## PNPLA8 – Calcium-independent phospholipase A2-gamma, Homo sapiens (entries 1 to 174 of 348)

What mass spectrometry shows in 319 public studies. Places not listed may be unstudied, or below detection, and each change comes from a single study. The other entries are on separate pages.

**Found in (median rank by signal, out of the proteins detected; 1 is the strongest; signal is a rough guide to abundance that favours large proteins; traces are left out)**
tear fluid: #420 of 2700 (2 studies, 370 to 460)
iPSC-derived cortical neurons: #1100 of 4600 (1 study)
meninges: #890 of 3100 (1 study)
olfactory bulb: #1200 of 3300 (1 study)
iPSC-derived neural cells: #2000 of 8300 (1 study)
CA1 region of hippocampus: #1600 of 5300 (1 study)
carotid atherosclerotic plaque: #1400 of 4400 (1 study)
EBC-1 cells: #1800 of 7100 (1 study)
differentiated neural progenitor cells: #1800 of 5900 (1 study)
LGG275 astrocytoma cells: #1800 of 5300 (1 study)
skull: #1600 of 4200 (2 studies, 450 to 2800)
cerebellum: #1500 of 3700 (2 studies, 1500 to 1600)
cortical organoids: #1900 of 5400 (2 studies, 1500 to 2400)
valve interstitial cells: #2300 of 7600 (1 study)
KM12SM cells: #2200 of 6700 (1 study)
hippocampal graft (Homo sapiens with Mus musculus): #2400 of 7600 (1 study)
entorhinal cortex: #1900 of 4800 (1 study)
prefrontal cortex: #2500 of 8500 (1 study)
induced neurons: #2500 of 7600 (3 studies, 2300 to 3400)
perirhinal cortex: #2000 of 4900 (1 study)
interventricular septum: #2100 of 5400 (1 study)
brainstem: #1800 of 4000 (1 study)
MCF10A cells: #2500 of 7200 (3 studies, 920 to 2700)
temporal artery: #1900 of 4200 (1 study)
SQ20B cells: #1700 of 3200 (1 study)
frontal cortex: #1900 of 4100 (3 studies, 1900 to 3300)
cardiac organoids: #2500 of 6600 (1 study)
Ramos cells: #2500 of 6600 (1 study)
iPSC-derived retinal pigment epithelium: #2700 of 7600 (1 study)
hippocampus: #2100 of 4700 (2 studies, 1500 to 2800)
white matter: #2600 of 6900 (1 study)
myoblasts (Homo sapiens with Zika virus): #1800 of 3300 (1 study)
KM12C cells: #2700 of 6800 (1 study)
proximal tubular epithelial cells: #2600 of 6400 (1 study)
brain: #2300 of 5100 (3 studies, 1700 to 2900)
occipital artery: #2100 of 4200 (1 study)
temporal cortex: #2300 of 4800 (2 studies, 2100 to 2500)
myoblasts: #1900 of 3400 (1 study)
cerebral cortex: #2500 of 5500 (4 studies, 1100 to 2800)
mammary xenograft tumor (Homo sapiens with Mus musculus): #3100 of 8100 (1 study)
pancreatic islets: #2600 of 5800 (2 studies, 2300 to 2900)
iPSC-derived astrocytes: #2900 of 6800 (3 studies, 1500 to 3000)
SW620 cells: #2900 of 6800 (1 study)
HFFF-TERT fibroblasts (Homo sapiens with Human betaherpesvirus 5): #3100 of 7800 (1 study)
glioblastoma: #3200 of 8300 (2 studies, 3000 to 3400)
differentiated neurons: #2000 of 3200 (1 study)
NCI-H929 cells: #3300 of 8500 (1 study)
HCCLM3 cells: #2700 of 5800 (1 study)
iPSC-derived neurons: #3100 of 7500 (4 studies, 2700 to 4000)
HepG2 cells: #2700 of 5900 (4 studies, 2300 to 4200)
Purkinje cells: #2100 of 3400 (1 study)
premotor cortex: #2200 of 3700 (1 study)
GSC456 glioblastoma stem cells: #3000 of 7000 (1 study)
adrenal gland: #3000 of 6900 (2 studies, 2900 to 3100)
skin: #2600 of 5200 (3 studies, 2000 to 3600)
retinal pigment epithelium: #3100 of 7100 (1 study)
medulloblastoma tumor: #3400 of 8300 (1 study)
pancreatic neuroendocrine neoplasm: #3100 of 7000 (1 study)
KCNR cells: #3500 of 8700 (1 study)
left ventricle: #3100 of 6700 (2 studies, 2900 to 3300)
OVCAR-3 cells: #3500 of 8700 (2 studies, 2200 to 4800)
TT cells: #3400 of 8100 (1 study)
colorectal tumor: #3800 of 10000 (1 study)
JSQ-3 cells: #2200 of 3300 (1 study)
LNCaP AI cells: #3200 of 6700 (1 study)
1321N1 cells: #4000 of 11000 (1 study)
middle temporal gyrus: #2200 of 3200 (1 study)
HCT116 cells: #3600 of 8300 (3 studies, 1600 to 7400)
WaGa cells (Homo sapiens with Merkel cell polyomavirus): #2500 of 4200 (1 study)
DAOY cells: #3300 of 7000 (1 study)
BT-20 cells: #3600 of 8100 (1 study)
prostate cancer cells: #3600 of 8400 (2 studies, 3100 to 4200)
vertebra: #3000 of 5700 (1 study)
NALM-6 cells: #3600 of 8100 (1 study)
placenta barrier model: #3400 of 7000 (1 study)
skin tumor: #3300 of 6500 (1 study)
CD4+ T cells: #3600 of 7700 (1 study)
thoracic aorta: #3400 of 6800 (1 study)
A549-ACE2 cells: #3300 of 6300 (1 study)
substantia nigra: #2900 of 5000 (2 studies, 2900 to 3000)
fibroblasts (Homo sapiens with Human betaherpesvirus 5): #3500 of 6900 (1 study)
ARPE-19 cells: #3800 of 8300 (1 study)
cholangiocytes: #3600 of 7500 (1 study)
kidney tubular epithelial cells: #4000 of 9200 (1 study)
dentate gyrus: #2900 of 4900 (1 study)
MV4-11 cells: #3900 of 8400 (2 studies, 2900 to 4800)
Hs 578T cells: #3200 of 5800 (1 study)
iPSC-derived neuronal cells: #3700 of 7600 (1 study)
A549-ACE2 cells (Homo sapiens with Severe acute respiratory syndrome coronavirus 2): #3400 of 6300 (1 study)
SaOS-2 cells: #3100 of 5400 (2 studies, 2100 to 4200)
MAST109 cells: #4000 of 8700 (1 study)
pericytes: #3500 of 6500 (1 study)
LNCaP cells: #3500 of 6600 (3 studies, 3300 to 5600)
liver: #3200 of 5300 (5 studies, 3000 to 4500)
medulloblastoma: #3800 of 7700 (2 studies, 3400 to 4300)
kidney tubules: #3100 of 5000 (1 study)
Mast97 cells: #4100 of 8700 (1 study)
iPSC-derived dopaminergic neurons: #4100 of 8800 (1 study)
MCF7 and T47D cells: #3800 of 7400 (1 study)
sperm: #3600 of 6800 (2 studies, 3400 to 3900)
HT-29 cells: #4300 of 9400 (2 studies, 2900 to 5700)
lung tumor: #3600 of 6600 (2 studies, 2900 to 4300)
neurons: #3400 of 5800 (1 study)
HMC3 cells: #4000 of 8200 (1 study)
COR-L24 cells: #4100 of 8500 (1 study)
midbrain organoids: #3500 of 6300 (1 study)
A549 cells: #4100 of 8400 (4 studies, 3900 to 6300)
iPSC-derived endothelial cells: #3600 of 6700 (1 study)
kidney: #3300 of 5400 (2 studies, 3100 to 3600)
RKO cells: #3500 of 5900 (1 study)
hepatocytes: #3200 of 5200 (2 studies, 3000 to 3500)
myocardium: #3500 of 6000 (1 study)
OCI-Ly1 cells: #4000 of 7900 (1 study)
iPSC-derived astrocytes (Homo sapiens with JC polyomavirus): #4000 of 7600 (1 study)
fibroblasts: #3700 of 6800 (3 studies, 3100 to 4000)
high-grade glioma: #3100 of 4600 (1 study)
peripheral blood mononuclear cells: #3500 of 5700 (2 studies, 3000 to 3900)
cerebral organoids: #3700 of 6500 (6 studies, 2800 to 4000)
A549 cells (Homo sapiens with Influenza A virus): #4300 of 8800 (2 studies, 3200 to 5500)
RC-K8 cells: #4100 of 7800 (1 study)
liver metastasis: #3900 of 7000 (1 study)
hepatic stellate cells: #3800 of 6400 (1 study)
SH-SY5Y cells: #4400 of 8600 (8 studies, middle half 3000 to 4700)
pelvis: #3500 of 5400 (1 study)
MRC-5 cells (Homo sapiens with Simian adenovirus Y25 with Severe acute respiratory syndrome coronavirus 2): #3600 of 5900 (1 study)
SU.86.86 cells: #4200 of 7900 (1 study)
liver spheroids: #3700 of 5900 (1 study)
Calu-3 cells (Homo sapiens with Severe acute respiratory syndrome coronavirus 2): #4100 of 7400 (1 study)
right atrium: #3400 of 5200 (1 study)
bone marrow plasma cells: #3700 of 5900 (1 study)
anterior lens capsule: #3500 of 5500 (1 study)
iPSC-derived midbrain dopaminergic neurons: #3900 of 6800 (2 studies, 3900 to 4000)
MCF-7 cells: #4200 of 7600 (8 studies, middle half 3900 to 4400)
melanoma: #4100 of 7300 (1 study)
double-positive cells: #3600 of 5800 (1 study)
prostate cancer organoids: #4100 of 7100 (1 study)
MRC-5 cells: #3800 of 5900 (1 study)
Ewing sarcoma xenograft tumors (Homo sapiens with Mus musculus): #3600 of 5600 (1 study)
KYSE-270 cells: #4400 of 8300 (1 study)
LS174T cells: #3800 of 6000 (1 study)
pericytes (Homo sapiens with Human immunodeficiency virus 1 with Severe acute respiratory syndrome coronavirus 2): #4000 of 6500 (1 study)
BT-549 cells: #4100 of 7000 (1 study)
HEK293T cells: #4500 of 8500 (5 studies, 1800 to 5200)
cultured adipocytes: #3800 of 6000 (1 study)
renal proximal tubular epithelial cells: #4300 of 7500 (1 study)
HFFF2 cells (Homo sapiens with Human betaherpesvirus 5): #4100 of 6800 (1 study)
liver sinusoidal endothelial cells: #4100 of 6800 (1 study)
MDA-MB-231 cells: #4200 of 7000 (5 studies, 3600 to 5700)
DKFZ-BT66 cells: #3800 of 5700 (1 study)
left atrium: #3600 of 5300 (1 study)
synovial membrane: #4200 of 7000 (1 study)
lung: #5000 of 9800 (2 studies, 4100 to 5800)
D283 Med cells: #4900 of 9600 (1 study)
MM.1S cells: #4200 of 6800 (2 studies, 3700 to 4600)
iPSC-derived cardiomyocytes: #4700 of 8500 (2 studies, 3600 to 5700)
renal proximal tubular epithelial cells (Homo sapiens with BK polyomavirus): #4400 of 7500 (1 study)
telencephalic organoids: #3900 of 5900 (1 study)
HFFF-TERT fibroblasts (Homo sapiens with human cytomegalovirus): #4300 of 7300 (1 study)
NCI-H660 cells: #5000 of 9500 (1 study)
SK-MEL-28 cells: #5300 of 11000 (1 study)
HEK293 Flp-In cells: #4700 of 8400 (1 study)
U2OS cells: #4400 of 7300 (4 studies, 3000 to 5200)
kidney tubulointerstitium: #4200 of 6800 (1 study)
pericytes (Homo sapiens with Severe acute respiratory syndrome coronavirus 2): #4200 of 6500 (1 study)
organotypic epidermis: #4200 of 6700 (1 study)
T47D cells: #4300 of 6900 (1 study)
pancreatic tumor: #4700 of 8200 (2 studies, 3800 to 5600)
Huh7 cells: #5200 of 9800 (3 studies, 1700 to 6000)
K562 cells: #4600 of 7700 (8 studies, middle half 4100 to 4800)
tumor: #4100 of 6200 (1 study)
OV231 cells: #4500 of 7200 (1 study)
H441 cells: #4600 of 7600 (1 study)
SW1463 cells: #4900 of 8600 (1 study)
iPSC-derived macrophages: #5000 of 9100 (1 study)